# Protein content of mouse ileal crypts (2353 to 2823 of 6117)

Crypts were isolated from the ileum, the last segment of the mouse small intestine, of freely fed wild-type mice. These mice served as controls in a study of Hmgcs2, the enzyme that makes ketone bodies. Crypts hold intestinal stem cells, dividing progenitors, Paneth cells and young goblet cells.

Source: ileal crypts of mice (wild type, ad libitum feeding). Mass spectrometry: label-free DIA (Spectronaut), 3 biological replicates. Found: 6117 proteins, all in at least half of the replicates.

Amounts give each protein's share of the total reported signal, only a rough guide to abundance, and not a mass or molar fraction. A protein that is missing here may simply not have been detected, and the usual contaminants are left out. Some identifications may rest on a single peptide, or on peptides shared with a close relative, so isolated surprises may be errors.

Rhoc (Rho-related GTP-binding protein RhoC): 56 ppm; Deptor (DEP domain-containing mTOR-interacting protein): 56 ppm; Pus1 (Pseudouridylate synthase 1 homolog): 56 ppm; Gm2a (Ganglioside GM2 activator): 56 ppm; Dhrs1 (Dehydrogenase/reductase SDR family member 1): 56 ppm; Agap1 (Arf-GAP with GTPase, ANK repeat and PH domain-containing protein 1): 56 ppm; Galnt3 (Polypeptide N-acetylgalactosaminyltransferase 3): 56 ppm; Asns (Asparagine synthetase [glutamine-hydrolyzing]): 56 ppm.
Elovl5 (Very long chain fatty acid elongase 5): 56 ppm; Coq4 (Ubiquinone biosynthesis protein COQ4 homolog, mitochondrial): 56 ppm; Hypk (Huntingtin-interacting protein K): 56 ppm; Adpgk (ADP-dependent glucokinase): 56 ppm; Abcf2 (ATP-binding cassette sub-family F member 2): 56 ppm; Golph3 (Golgi phosphoprotein 3): 56 ppm; Tdp2 (Tyrosyl-DNA phosphodiesterase 2): 56 ppm; Ppp2r2a (Serine/threonine-protein phosphatase 2A 55 kDa regulatory subunit B alpha isoform): 56 ppm.
Bckdha (2-oxoisovalerate dehydrogenase subunit alpha, mitochondrial): 56 ppm; Rab1a (Ras-related protein Rab-1A): 56 ppm; Prrc2c (Protein PRRC2C): 56 ppm; Slc3a1 (Amino acid transporter heavy chain SLC3A1): 56 ppm; Gimap4 (GTPase IMAP family member 4): 56 ppm; Slc25a11 (Mitochondrial 2-oxoglutarate/malate carrier protein): 56 ppm; Clpb (Mitochondrial disaggregase): 56 ppm; Ube2g2 (Ubiquitin-conjugating enzyme E2 G2): 56 ppm.
Smc4 (Structural maintenance of chromosomes protein 4): 55 ppm; Nmral1 (NmrA-like family domain-containing protein 1): 55 ppm; Atp6v1g1 (V-type proton ATPase subunit G 1): 55 ppm; Dcaf7 (DDB1- and CUL4-associated factor 7): 55 ppm; Cldn12 (Claudin-12): 55 ppm; Ube2j1 (Ubiquitin-conjugating enzyme E2 J1): 55 ppm; FRRS1 (Ferric-chelate reductase 1): 55 ppm; Cherp (Calcium homeostasis endoplasmic reticulum protein): 55 ppm.
Coq3 (Ubiquinone biosynthesis O-methyltransferase, mitochondrial): 55 ppm; Srsf4 (Serine/arginine-rich splicing factor 4): 55 ppm; Pgap1 (GPI inositol-deacylase): 55 ppm; Stard10 (START domain-containing protein 10): 55 ppm; Arfgap2 (ADP-ribosylation factor GTPase-activating protein 2): 55 ppm; Dio1 (Type I iodothyronine deiodinase): 55 ppm; Csnk1d (Casein kinase I isoform delta): 55 ppm; Gtf2i (General transcription factor II-I): 55 ppm.
Prpf38a (Pre-mRNA-splicing factor 38A): 55 ppm; Mycbp (c-Myc-binding protein): 55 ppm; Cd44 (CD44 antigen): 55 ppm; Brd8 (Bromodomain-containing protein 8): 55 ppm; Enpp4 (Bis(5'-adenosyl)-triphosphatase enpp4): 55 ppm; Atp13a3 (Polyamine-transporting ATPase 13A3): 55 ppm; Ube4a (Ubiquitin conjugation factor E4 A): 55 ppm; Atp9a (Probable phospholipid-transporting ATPase IIA): 55 ppm.
Nup107 (Nuclear pore complex protein Nup107): 55 ppm; Ero1a (ERO1-like protein alpha): 55 ppm; Pde12 (2',5'-phosphodiesterase 12): 55 ppm; Sart3 (Spliceosome associated factor 3, U4/U6 recycling protein): 55 ppm; Rab4b (Ras-related protein Rab-4B): 55 ppm; Chmp1b1 (Charged multivesicular body protein 1B1): 54 ppm; Gatad2a (Transcriptional repressor p66 alpha): 54 ppm; Ifih1 (Interferon-induced helicase C domain-containing protein 1): 54 ppm.
Lyrm4 (LYR motif-containing protein 4): 54 ppm; Slc39a7 (Zinc transporter SLC39A7): 54 ppm; Upp1 (Uridine phosphorylase 1): 54 ppm; Larp4b (La-related protein 4B): 54 ppm; Haus4 (HAUS augmin-like complex subunit 4): 54 ppm; Ephb2 (Ephrin type-B receptor 2): 54 ppm; Coa7 (Cytochrome c oxidase assembly factor 7): 54 ppm; Lsr (Lipolysis-stimulated lipoprotein receptor): 54 ppm.
Tjp3 (Tight junction protein ZO-3): 54 ppm; Adi1 (Acireductone dioxygenase): 54 ppm; Polr1c (DNA-directed RNA polymerases I and III subunit RPAC1): 54 ppm; Nol11 (Nucleolar protein 11): 54 ppm; Flii (Protein flightless-1 homolog): 54 ppm; Mrps12 (Small ribosomal subunit protein uS12m): 54 ppm; Pde2a (cGMP-dependent 3',5'-cyclic phosphodiesterase): 54 ppm; Synj2bp (Synaptojanin-2-binding protein): 54 ppm.
Atp5mj (ATP synthase F(0) complex subunit j, mitochondrial): 54 ppm; Ephx1 (Epoxide hydrolase 1): 54 ppm; Mmgt1 (ER membrane protein complex subunit 5): 54 ppm; Mrpl23 (Large ribosomal subunit protein uL23m): 53 ppm; Chchd1 (Small ribosomal subunit protein mS37): 53 ppm; Csnk2a2 (Casein kinase II subunit alpha'): 53 ppm; Vbp1 (Prefoldin subunit 3): 53 ppm; Snrnp27 (U4/U6.U5 small nuclear ribonucleoprotein 27 kDa protein): 53 ppm.
Lyz1 (Lysozyme C-1): 53 ppm; Esyt1 (Extended synaptotagmin-1): 53 ppm; Pdlim3 (PDZ and LIM domain protein 3): 53 ppm; Gpr108 (Protein GPR108): 53 ppm; Kat6a (Histone acetyltransferase KAT6A): 53 ppm; Sqle (Squalene monooxygenase): 53 ppm; Srp9 (Signal recognition particle 9 kDa protein): 53 ppm; Fam221a (Protein FAM221A): 53 ppm.
Nhp2 (H/ACA ribonucleoprotein complex subunit 2): 53 ppm; Ddah1 (N(G),N(G)-dimethylarginine dimethylaminohydrolase 1): 53 ppm; Mrps26 (Small ribosomal subunit protein mS26): 53 ppm; Acp5 (Tartrate-resistant acid phosphatase type 5): 53 ppm; Glod5 (Glyoxalase domain-containing protein 5): 53 ppm; Nat10 (RNA cytidine acetyltransferase): 53 ppm; Cox16 (Cytochrome c oxidase assembly protein COX16 homolog, mitochondrial): 53 ppm; Psmg1 (Proteasome assembly chaperone 1): 53 ppm.
Mrpl13 (Large ribosomal subunit protein uL13m): 53 ppm; Mttp (Microsomal triglyceride transfer protein large subunit): 53 ppm; Mrps21 (Small ribosomal subunit protein bS21m): 53 ppm; Prkca (Protein kinase C alpha type): 53 ppm; Ahctf1 (Protein ELYS): 53 ppm; Acss2 (Acetyl-coenzyme A synthetase, cytoplasmic): 53 ppm; Rars2 (Probable arginine--tRNA ligase, mitochondrial): 53 ppm; Fgd4 (FYVE, RhoGEF and PH domain-containing protein 4): 53 ppm.
Mrps10 (Small ribosomal subunit protein uS10m): 53 ppm; Abhd13 (Protein ABHD13): 53 ppm; Rprd1b (Regulation of nuclear pre-mRNA domain-containing protein 1B): 53 ppm; Arfgef3 (Brefeldin A-inhibited guanine nucleotide-exchange protein 3): 53 ppm; Stom (Stomatin): 53 ppm; Frk (Tyrosine-protein kinase FRK): 53 ppm; Slc30a1 (Proton-coupled zinc antiporter SLC30A1): 53 ppm; Bud23 (18S rRNA (guanine-N(7))-methyltransferase): 53 ppm.
Tdrd7 (Tudor domain-containing protein 7): 52 ppm; Psen1 (Presenilin-1): 52 ppm; Cnot10 (CCR4-NOT transcription complex subunit 10): 52 ppm; Fkbp3 (Peptidyl-prolyl cis-trans isomerase FKBP3): 52 ppm; Ecsit (Evolutionarily conserved signaling intermediate in Toll pathway, mitochondrial): 52 ppm; Ptgr2 (Prostaglandin reductase 2): 52 ppm; Pex14 (Peroxisomal membrane protein PEX14): 52 ppm; Palld (Palladin): 52 ppm.
Gss (Glutathione synthetase): 52 ppm; Cd63 (CD63 antigen): 52 ppm; Ddx47 (Probable ATP-dependent RNA helicase DDX47): 52 ppm; Degs2 (Sphingolipid delta(4)-desaturase/C4-monooxygenase DES2): 52 ppm; Zfyve26 (Zinc finger FYVE domain-containing protein 26): 52 ppm; Hacd3 (Very-long-chain (3R)-3-hydroxyacyl-CoA dehydratase 3): 52 ppm; Elovl7 (Very long chain fatty acid elongase 7): 52 ppm; Pdcd5 (Programmed cell death protein 5): 52 ppm.
Ei24 (Etoposide-induced protein 2.4): 52 ppm; Coa6 (Cytochrome c oxidase assembly factor 6 homolog): 52 ppm; Nup58 (Nucleoporin p58/p45): 52 ppm; Gyg1 (Glycogenin-1): 52 ppm; Sec23ip (SEC23-interacting protein): 52 ppm; Sco1 (Protein SCO1 homolog, mitochondrial): 52 ppm; Bag6 (Large proline-rich protein BAG6): 52 ppm; Dab2ip (Disabled homolog 2-interacting protein): 52 ppm.
Galnt2 (Polypeptide N-acetylgalactosaminyltransferase 2): 52 ppm; Mgat1 (Alpha-1,3-mannosyl-glycoprotein 2-beta-N-acetylglucosaminyltransferase): 52 ppm; Hspa1b (Heat shock 70 kDa protein 1B): 52 ppm; Pin4 (Peptidyl-prolyl cis-trans isomerase NIMA-interacting 4): 52 ppm; Pigu (GPI-anchor transamidase component PIGU): 52 ppm; Ttc1 (Tetratricopeptide repeat protein 1): 52 ppm; Pspc1 (Paraspeckle component 1): 52 ppm; Snx4 (Sorting nexin-4): 52 ppm.
Ppp3ca (Protein phosphatase 3 catalytic subunit alpha): 52 ppm; Rcor1 (REST corepressor 1): 52 ppm; Zscan21 (Zinc finger and SCAN domain-containing protein 21): 51 ppm; Atp6v1e1 (V-type proton ATPase subunit E 1): 51 ppm; Pmvk (Phosphomevalonate kinase): 51 ppm; Agps (Alkyldihydroxyacetonephosphate synthase, peroxisomal): 51 ppm; Gmfb (Glia maturation factor beta): 51 ppm; Rps6ka3 (Ribosomal protein S6 kinase alpha-3): 51 ppm.
Copz2 (Coatomer subunit zeta-2): 51 ppm; Slc44a1 (Choline transporter-like protein 1): 51 ppm; Stub1 (E3 ubiquitin-protein ligase CHIP): 51 ppm; Ythdf1 (YTH domain-containing family protein 1): 51 ppm; Mvb12a (Multivesicular body subunit 12A): 51 ppm; Rnaseh2a (Ribonuclease H2 subunit A): 51 ppm; Zpr1 (Zinc finger protein ZPR1): 51 ppm; Jak1 (Tyrosine-protein kinase JAK1): 51 ppm.
Atl3 (Atlastin-3): 51 ppm; Gdi1 (Rab GDP dissociation inhibitor alpha): 51 ppm; Rab4a (Ras-related protein Rab-4A): 51 ppm; Asrgl1 (Isoaspartyl peptidase/L-asparaginase): 51 ppm, found in 2 of 3; Ace2 (Angiotensin-converting enzyme 2): 51 ppm; Ern2 (Serine/threonine-protein kinase/endoribonuclease IRE2): 51 ppm; Ndufs8 (NADH dehydrogenase [ubiquinone] iron-sulfur protein 8, mitochondrial): 51 ppm; Bax (Apoptosis regulator BAX): 51 ppm.
Prrc1 (Protein PRRC1): 51 ppm; Rras (Ras-related protein R-Ras): 51 ppm; Mrps18b (Small ribosomal subunit protein mS40): 51 ppm; Dctn5 (Dynactin subunit 5): 51 ppm; Vav1 (Proto-oncogene vav): 51 ppm; Cds1 (Phosphatidate cytidylyltransferase 1): 51 ppm; Prxl2b (Prostamide/prostaglandin F synthase): 51 ppm; Me1 (NADP-dependent malic enzyme): 51 ppm.
P18528 (Ig heavy chain V region 6.96): 51 ppm; Glce (D-glucuronyl C5-epimerase): 51 ppm; Reep4 (Receptor expression-enhancing protein 4): 50 ppm; Trmt10c (tRNA methyltransferase 10 homolog C): 50 ppm; Arglu1 (Arginine and glutamate-rich protein 1): 50 ppm; Fam114a2 (Protein FAM114A2): 50 ppm; Bspry (B box and SPRY domain-containing protein): 50 ppm; Supv3l1 (ATP-dependent RNA helicase SUPV3L1, mitochondrial): 50 ppm.
Ergic2 (Endoplasmic reticulum-Golgi intermediate compartment protein 2): 50 ppm; Cers2 (Ceramide synthase 2): 50 ppm; Mrpl2 (Large ribosomal subunit protein uL2m): 50 ppm; Supt5h (Transcription elongation factor SPT5): 50 ppm; Ctps1 (CTP synthase 1): 50 ppm; Cfl2 (Cofilin-2): 50 ppm; Ptpn6 (Tyrosine-protein phosphatase non-receptor type 6): 50 ppm; Isoc1 (Isochorismatase domain-containing protein 1): 50 ppm.
Borcs5 (BLOC-1-related complex subunit 5): 50 ppm; Nudt19 (Acyl-coenzyme A diphosphatase NUDT19): 50 ppm; Sltm (SAFB-like transcription modulator): 50 ppm; Umps (Uridine 5'-monophosphate synthase): 50 ppm; Macrod1 (ADP-ribose glycohydrolase MACROD1): 50 ppm; Adnp (Activity-dependent neuroprotector homeobox protein): 50 ppm; Scfd2 (Sec1 family domain-containing protein 2): 50 ppm; Trim31 (E3 ubiquitin-protein ligase TRIM31): 50 ppm.
Slc51a (Organic solute transporter subunit alpha): 50 ppm; Tmx3 (Protein disulfide-isomerase TMX3): 50 ppm; Hspa4l (Heat shock 70 kDa protein 4L): 50 ppm; Ccdc86 (Coiled-coil domain-containing protein 86): 50 ppm; Mrpl22 (Large ribosomal subunit protein uL22m): 50 ppm; Romo1 (Reactive oxygen species modulator 1): 50 ppm; Macf1 (Microtubule-actin cross-linking factor 1, isoforms 1/2/3/4): 50 ppm; Eif2b4 (Translation initiation factor eIF2B subunit delta): 50 ppm.
Plscr1 (Phospholipid scramblase 1): 50 ppm; Pcmt1 (Protein-L-isoaspartate(D-aspartate) O-methyltransferase): 50 ppm; Btnl1 (Butyrophilin-like protein 1): 50 ppm; Card19 (Caspase recruitment domain-containing protein 19): 49 ppm; Slc34a2 (Sodium-dependent phosphate transport protein 2B): 49 ppm; Csk (Tyrosine-protein kinase CSK): 49 ppm; Ncoa5 (Nuclear receptor coactivator 5): 49 ppm; Selenoh (Selenoprotein H): 49 ppm.
Ank3 (Ankyrin-3): 49 ppm; Fdxr (NADPH:adrenodoxin oxidoreductase, mitochondrial): 49 ppm; Nop16 (Nucleolar protein 16): 49 ppm; Cops8 (COP9 signalosome complex subunit 8): 49 ppm; Tmem30b (Cell cycle control protein 50B): 49 ppm; Psmf1 (Proteasome inhibitor PI31 subunit): 49 ppm; Tmigd1 (Transmembrane and immunoglobulin domain-containing protein 1): 49 ppm; Sh3glb1 (Endophilin-B1): 49 ppm.
Scrib (Protein scribble homolog): 49 ppm; Abhd17b (Alpha/beta hydrolase domain-containing protein 17B): 49 ppm; Rae1 (mRNA export factor): 49 ppm; Emc10 (ER membrane protein complex subunit 10): 49 ppm; Bacc1 (BPTF-associated chromatin complex component 1): 49 ppm; Sun1 (SUN domain-containing protein 1): 49 ppm; Sh3bgrl2 (SH3 domain-binding glutamic acid-rich-like protein 2): 49 ppm; Nup214 (Nuclear pore complex protein Nup214): 49 ppm.
Selenbp1 (Methanethiol oxidase): 49 ppm; Atg3 (Ubiquitin-like-conjugating enzyme ATG3): 49 ppm; Clip2 (CAP-Gly domain-containing linker protein 2): 49 ppm; Pigs (GPI-anchor transamidase component PIGS): 49 ppm; Slmap (Sarcolemmal membrane-associated protein): 49 ppm; Ccdc134 (Coiled-coil domain-containing protein 134): 49 ppm; Tom1l2 (TOM1-like protein 2): 49 ppm; Dctn3 (Dynactin subunit 3): 49 ppm.
Fto (Alpha-ketoglutarate-dependent dioxygenase FTO): 49 ppm; Lrch1 (Leucine-rich repeat and calponin homology domain-containing protein 1): 49 ppm; Desi2 (Deubiquitinase DESI2): 49 ppm; Mob4 (MOB-like protein phocein): 49 ppm; Chkb (Choline/ethanolamine kinase): 49 ppm; Farp1 (FERM, ARHGEF and pleckstrin domain-containing protein 1): 49 ppm; Cuta (Protein CutA): 49 ppm; Ttc39a (Tetratricopeptide repeat protein 39A): 49 ppm.
Gabpb2 (GA-binding protein subunit beta-2): 49 ppm; Ank2 (Ankyrin-2): 49 ppm; Mgat3 (Beta-1,4-mannosyl-glycoprotein 4-beta-N-acetylglucosaminyltransferase): 49 ppm; Mgat4a (Alpha-1,3-mannosyl-glycoprotein 4-beta-N-acetylglucosaminyltransferase A): 48 ppm; Mrpl55 (Large ribosomal subunit protein mL55): 48 ppm; Rab3d (Ras-related protein Rab-3D): 48 ppm; Utp20 (Small subunit processome component 20 homolog): 48 ppm; Aamdc (Mth938 domain-containing protein): 48 ppm.
Dtymk (Thymidylate kinase): 48 ppm; Ncbp2 (Nuclear cap-binding protein subunit 2): 48 ppm; Cpsf2 (Cleavage and polyadenylation specificity factor subunit 2): 48 ppm; Isca2 (Iron-sulfur cluster assembly 2 homolog, mitochondrial): 48 ppm; Fam83h (Protein FAM83H): 48 ppm; Guf1 (Translation factor Guf1, mitochondrial): 48 ppm; Psmb3 (Proteasome subunit beta type-3): 48 ppm; Sptlc2 (Serine palmitoyltransferase 2): 48 ppm.
Dnajc1 (DnaJ homolog subfamily C member 1): 48 ppm; Lars2 (Probable leucine--tRNA ligase, mitochondrial): 48 ppm; Exosc2 (Exosome complex component RRP4): 48 ppm; Spryd7 (SPRY domain-containing protein 7): 48 ppm; Crat (Carnitine O-acetyltransferase): 48 ppm; Paqr4 (Progestin and adipoQ receptor family member 4): 48 ppm; Mrpl20 (Large ribosomal subunit protein bL20m): 48 ppm; Dennd4c (DENN domain-containing protein 4C): 48 ppm.
Yars2 (Tyrosine--tRNA ligase, mitochondrial): 48 ppm; Rab5b (Ras-related protein Rab-5B): 48 ppm; Atxn2l (Ataxin-2-like protein): 48 ppm; Fam3b (Protein FAM3B): 48 ppm; Vps35l (VPS35 endosomal protein-sorting factor-like): 48 ppm; Mpv17l2 (Mpv17-like protein 2): 48 ppm; Ptpn1 (Tyrosine-protein phosphatase non-receptor type 1): 48 ppm; Syvn1 (E3 ubiquitin-protein ligase synoviolin): 48 ppm.
Psmd11 (26S proteasome non-ATPase regulatory subunit 11): 48 ppm; Wipi2 (WD repeat domain phosphoinositide-interacting protein 2): 48 ppm; Serinc5 (Serine incorporator 5): 48 ppm, found in 2 of 3; Hdac1 (Histone deacetylase 1): 48 ppm; Nfkb1 (Nuclear factor NF-kappa-B p105 subunit): 48 ppm; Sf1 (Splicing factor 1): 48 ppm; L2hgdh (L-2-hydroxyglutarate dehydrogenase, mitochondrial): 48 ppm; Coq7 (NADPH-dependent 3-demethoxyubiquinone 3-hydroxylase, mitochondrial): 48 ppm.
Lrrfip2 (Leucine-rich repeat flightless-interacting protein 2): 48 ppm; Mindy1 (Ubiquitin carboxyl-terminal hydrolase MINDY-1): 48 ppm; Chmp1a (Charged multivesicular body protein 1a): 48 ppm; Hspa14 (Heat shock 70 kDa protein 14): 48 ppm; Rp2 (Protein XRP2): 48 ppm; Sephs1 (Selenide, water dikinase 1): 47 ppm; Ubl3 (Ubiquitin-like protein 3): 47 ppm; Coq8a (Atypical kinase COQ8A, mitochondrial): 47 ppm.
Uprt (Uracil phosphoribosyltransferase homolog): 47 ppm; Pgm1 (Phosphoglucomutase-1): 47 ppm; Fabp1 (Fatty acid-binding protein, liver): 47 ppm; Tvp23b (Golgi apparatus membrane protein TVP23 homolog B): 47 ppm; Fkbp5 (Peptidyl-prolyl cis-trans isomerase FKBP5): 47 ppm; Slc7a7 (Y+L amino acid transporter 1): 47 ppm; Mrpl18 (Large ribosomal subunit protein uL18m): 47 ppm; Vta1 (Vacuolar protein sorting-associated protein VTA1 homolog): 47 ppm.
Tubb2a (Tubulin beta-2A chain): 47 ppm; Snap23 (Synaptosomal-associated protein 23): 47 ppm; Noc4l (Nucleolar complex protein 4 homolog): 47 ppm; Uap1l1 (UDP-N-acetylhexosamine pyrophosphorylase-like protein 1): 47 ppm; Aldh3b1 (Aldehyde dehydrogenase family 3 member B1): 47 ppm; Tpp1 (Tripeptidyl-peptidase 1): 47 ppm; Ptcd3 (Small ribosomal subunit protein mS39): 47 ppm; Shoc2 (Leucine-rich repeat protein SHOC-2): 47 ppm.
Mrpl47 (Large ribosomal subunit protein uL29m): 47 ppm; Ube2v1 (Ubiquitin-conjugating enzyme E2 variant 1): 47 ppm; Rab3gap2 (Rab3 GTPase-activating protein non-catalytic subunit): 47 ppm; Tnpo1 (Transportin-1): 47 ppm; Cnih4 (Protein cornichon homolog 4): 47 ppm; Mrpl54 (Large ribosomal subunit protein mL54): 47 ppm; Svip (Small VCP/p97-interacting protein): 47 ppm; Cpsf3 (Cleavage and polyadenylation specificity factor subunit 3): 47 ppm.
Apc (Adenomatous polyposis coli protein): 47 ppm; Thoc6 (THO complex subunit 6 homolog): 47 ppm; Naa40 (N-alpha-acetyltransferase 40): 47 ppm; Ncbp3 (Nuclear cap-binding protein subunit 3): 47 ppm; Tbcc (Tubulin-specific chaperone C): 47 ppm; Ifitm3 (Interferon-induced transmembrane protein 3): 47 ppm; Rad50 (DNA repair protein RAD50): 47 ppm; Xpo7 (Exportin-7): 47 ppm.
Gsdme (Gasdermin-E): 47 ppm; Smarce1 (SWI/SNF-related matrix-associated actin-dependent regulator of chromatin subfamily E member 1): 47 ppm; Bola1 (BolA-like protein 1): 47 ppm; Ppm1b (Protein phosphatase 1B): 47 ppm; Ecpas (Proteasome adapter and scaffold protein ECM29): 47 ppm; Dennd5b (DENN domain-containing protein 5B): 47 ppm; Wdr43 (WD repeat-containing protein 43): 47 ppm; Alg11 (GDP-Man:Man(3)GlcNAc(2)-PP-Dol alpha-1,2-mannosyltransferase): 47 ppm.
Aprt (Adenine phosphoribosyltransferase): 47 ppm; Rnf213 (E3 ubiquitin-protein ligase RNF213): 47 ppm; Rida (2-iminobutanoate/2-iminopropanoate deaminase): 47 ppm; Trmt112 (Multifunctional methyltransferase subunit TRM112-like protein): 47 ppm; Fads2 (Acyl-CoA 6-desaturase): 46 ppm; Agk (Acylglycerol kinase, mitochondrial): 46 ppm; Acaca (Acetyl-CoA carboxylase 1): 46 ppm; Mrpl49 (Large ribosomal subunit protein mL49): 46 ppm.
Xylb (Xylulose kinase): 46 ppm; Thoc1 (THO complex subunit 1): 46 ppm; Mrps24 (Small ribosomal subunit protein uS3m): 46 ppm; Pigo (GPI ethanolamine phosphate transferase 3, catalytic subunit): 46 ppm; Naip2 (Baculoviral IAP repeat-containing protein 1b): 46 ppm; Iyd (Iodotyrosine deiodinase 1): 46 ppm; Gk (Glycerol kinase): 46 ppm; Hsbp1 (Heat shock factor-binding protein 1): 46 ppm.
Taco1 (Translational activator of cytochrome c oxidase 1): 46 ppm; Bag3 (BAG family molecular chaperone regulator 3): 46 ppm; Grwd1 (Glutamate-rich WD repeat-containing protein 1): 46 ppm; Cnp (2',3'-cyclic-nucleotide 3'-phosphodiesterase): 46 ppm; Lss (Lanosterol synthase): 46 ppm; Dqx1 (ATP-dependent RNA helicase homolog DQX1): 46 ppm; Zc3h11a (Zinc finger CCCH domain-containing protein 11A): 46 ppm; Asf1b (Histone chaperone ASF1B): 46 ppm.
Mrpl46 (Large ribosomal subunit protein mL46): 46 ppm; Brd4 (Bromodomain-containing protein 4): 46 ppm; Pals2 (Protein PALS2): 46 ppm; Enoph1 (Enolase-phosphatase E1): 46 ppm; Anxa6 (Annexin A6): 46 ppm; Snrpc (U1 small nuclear ribonucleoprotein C): 46 ppm; Actr1b (Beta-centractin): 46 ppm; Lrpap1 (Alpha-2-macroglobulin receptor-associated protein): 46 ppm.
Neu1 (Sialidase-1): 46 ppm; Ap4e1 (AP-4 complex subunit epsilon-1): 46 ppm; Krtcap3 (Keratinocyte-associated protein 3): 46 ppm; Ap3m1 (AP-3 complex subunit mu-1): 46 ppm; Ago1 (Protein argonaute-1): 46 ppm; Chga (Chromogranin-A): 46 ppm; Ddx18 (ATP-dependent RNA helicase DDX18): 46 ppm; Atp1b3 (Sodium/potassium-transporting ATPase subunit beta-3): 46 ppm.
Cds2 (Phosphatidate cytidylyltransferase 2): 46 ppm; Swi5 (DNA repair protein SWI5 homolog): 46 ppm; Gla (Alpha-galactosidase A): 46 ppm; Mcfd2 (Multiple coagulation factor deficiency protein 2 homolog): 46 ppm; Pold1 (DNA polymerase delta catalytic subunit): 46 ppm; Zfyve19 (Abscission/NoCut checkpoint regulator): 45 ppm; Creg1 (Protein CREG1): 45 ppm; Cnpy3 (Protein canopy homolog 3): 45 ppm.
Avl9 (Late secretory pathway protein AVL9 homolog): 45 ppm; Vkorc1 (Vitamin K epoxide reductase complex subunit 1): 45 ppm; Anks4b (Ankyrin repeat and SAM domain-containing protein 4B): 45 ppm; Alad (Delta-aminolevulinic acid dehydratase): 45 ppm; Atg4b (Cysteine protease ATG4B): 45 ppm; Abi1 (Abl interactor 1): 45 ppm; Mpc2 (Mitochondrial pyruvate carrier 2): 45 ppm; Clca4a (Calcium-activated chloride channel regulator 4A): 45 ppm.
Dnajb1 (DnaJ homolog subfamily B member 1): 45 ppm; Necap2 (Adaptin ear-binding coat-associated protein 2): 45 ppm; Strip1 (Striatin-interacting protein 1): 45 ppm; Use1 (Vesicle transport protein USE1): 45 ppm; Hnf4g (Hepatocyte nuclear factor 4-gamma): 45 ppm; Cox15 (Heme A synthase COX15): 45 ppm; Mettl9 (Protein-L-histidine N-pros-methyltransferase): 45 ppm; Bola3 (BolA-like protein 3): 45 ppm.
Smap1 (Stromal membrane-associated protein 1): 45 ppm; Lnpep (Leucyl-cystinyl aminopeptidase): 45 ppm; Dcakd (Dephospho-CoA kinase domain-containing protein): 45 ppm; Abcb6 (ATP-binding cassette sub-family B member 6): 45 ppm; Cyrib (CYFIP-related Rac1 interactor B): 45 ppm; Riok2 (Serine/threonine-protein kinase RIO2): 45 ppm; Lnpk (Endoplasmic reticulum junction formation protein lunapark): 45 ppm; Nufip2 (FMR1-interacting protein NUFIP2): 45 ppm.
Dusp1 (Dual specificity protein phosphatase 1): 45 ppm; Impa2 (Inositol monophosphatase 2): 45 ppm; Map2k2 (Dual specificity mitogen-activated protein kinase kinase 2): 45 ppm; Ylpm1 (YLP motif-containing protein 1): 45 ppm; Grb7 (Growth factor receptor-bound protein 7): 45 ppm; Ipo5 (Importin-5): 45 ppm; Siae (Sialate O-acetylesterase): 45 ppm; Endod1 (Endonuclease domain-containing 1 protein): 45 ppm.
Fam3a (Protein FAM3A): 45 ppm; Skp1 (S-phase kinase-associated protein 1): 45 ppm; Mtif2 (Translation initiation factor IF-2, mitochondrial): 45 ppm; Unc45a (Protein unc-45 homolog A): 45 ppm; Map3k20 (Mitogen-activated protein kinase kinase kinase 20): 45 ppm; Ngrn (Neugrin): 44 ppm; Rabl3 (Rab-like protein 3): 44 ppm; Ndufaf7 (Protein arginine methyltransferase NDUFAF7, mitochondrial): 44 ppm.
Clec2d (C-type lectin domain family 2 member D): 44 ppm; Sf3b5 (Splicing factor 3B subunit 5): 44 ppm; Mospd1 (Motile sperm domain-containing protein 1): 44 ppm; Cdk11b (Cyclin-dependent kinase 11B): 44 ppm; Ero1b (ERO1-like protein beta): 44 ppm; Cd47 (Leukocyte surface antigen CD47): 44 ppm; Kdm1a (Lysine-specific histone demethylase 1A): 44 ppm; B3gnt7 (UDP-GlcNAc:betaGal beta-1,3-N-acetylglucosaminyltransferase 7): 44 ppm.
Xpo5 (Exportin-5): 44 ppm; Sun2 (SUN domain-containing protein 2): 44 ppm; Fxn (Frataxin, mitochondrial): 44 ppm; Slirp (SRA stem-loop-interacting RNA-binding protein, mitochondrial): 44 ppm; Slc35b3 (Adenosine 3'-phospho 5'-phosphosulfate transporter 2): 44 ppm; Erlec1 (Endoplasmic reticulum lectin 1): 44 ppm; Ptges2 (Prostaglandin E synthase 2): 44 ppm; Qtrt1 (Queuine tRNA-ribosyltransferase catalytic subunit 1): 44 ppm.
Inpp5b (Type II inositol 1,4,5-trisphosphate 5-phosphatase): 44 ppm; Eloc (Elongin-C): 44 ppm; Dctn4 (Dynactin subunit 4): 44 ppm; Nfib (Nuclear factor 1 B-type): 44 ppm; Kif2a (Kinesin-like protein KIF2A): 44 ppm; Rab9a (Ras-related protein Rab-9A): 44 ppm; Tubb6 (Tubulin beta-6 chain): 44 ppm; Cpsf4 (Cleavage and polyadenylation specificity factor subunit 4): 44 ppm.
Pdcl3 (Phosducin-like protein 3): 44 ppm; Sar1a (Small COPII coat GTPase SAR1A): 44 ppm; Nubp2 (Cytosolic Fe-S cluster assembly factor NUBP2): 44 ppm; Prp4k (Serine/threonine-protein kinase PRP4 homolog): 44 ppm; Tsr1 (Pre-rRNA-processing protein TSR1 homolog): 44 ppm; Robo2 (Roundabout homolog 2): 44 ppm; Dnaaf10 (Dynein axonemal assembly factor 10): 44 ppm; Gosr1 (Golgi SNAP receptor complex member 1): 44 ppm.
Sytl2 (Synaptotagmin-like protein 2): 44 ppm; Plaat3 (Phospholipase A and acyltransferase 3): 44 ppm; Ctps2 (CTP synthase 2): 44 ppm; Tollip (Toll-interacting protein): 44 ppm; Fam98b (Protein FAM98B): 44 ppm; Gnpat (Dihydroxyacetone phosphate acyltransferase): 44 ppm; Med19 (Mediator of RNA polymerase II transcription subunit 19): 44 ppm; Il10rb (Interleukin-10 receptor subunit beta): 44 ppm.
Cdcp1 (CUB domain-containing protein 1): 44 ppm; Trnt1 (CCA tRNA nucleotidyltransferase 1, mitochondrial): 44 ppm; Mov10 (Putative helicase MOV-10): 44 ppm; Scarb2 (Lysosome membrane protein 2): 43 ppm; Hexa (Beta-hexosaminidase subunit alpha): 43 ppm; Tpd52 (Tumor protein D52): 43 ppm; Ndrg3 (Protein NDRG3): 43 ppm.